**Equus caballus LMOD1 (Leiomodin 1) [A0A9L0RRR6]**

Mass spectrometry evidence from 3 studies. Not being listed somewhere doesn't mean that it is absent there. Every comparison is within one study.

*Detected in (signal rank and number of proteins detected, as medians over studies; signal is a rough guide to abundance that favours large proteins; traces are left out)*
- superficial digital flexor tendon [rank 680 of 4600 (1 study)]
- deep digital flexor tendon [rank 650 of 3900 (1 study)]
- common digital extensor tendon [rank 690 of 3800 (1 study)]
- myofibroblasts [rank 940 of 3200 (1 study)]
- endometrium [rank 1400 of 2000 (1 study)]